Doa Serine/threonine-protein kinase Doa in Drosophila melanogaster

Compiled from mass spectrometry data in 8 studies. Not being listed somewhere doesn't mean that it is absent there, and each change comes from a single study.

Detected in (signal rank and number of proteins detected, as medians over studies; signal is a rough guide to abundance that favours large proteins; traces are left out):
flight muscle: rank 1100 of 2200 (1 study)
S2R+ cells: rank 2400 of 4200 (1 study)
prepupa: rank 3600 of 6900 (1 study)
larva: rank 3300 of 5000 (1 study)
head: rank 3800 of 5800 (2 studies, 3700 to 4000)

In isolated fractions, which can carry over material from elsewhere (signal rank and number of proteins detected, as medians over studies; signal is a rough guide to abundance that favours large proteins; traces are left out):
embryo, nucleus: rank 400 of 3600 (1 study)
embryo, nuclear matrix: rank 290 of 1300 (1 study)

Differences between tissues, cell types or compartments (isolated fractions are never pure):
Drosophila melanogaster | jump muscle vs flight muscle | 2.1-fold lower (n=2)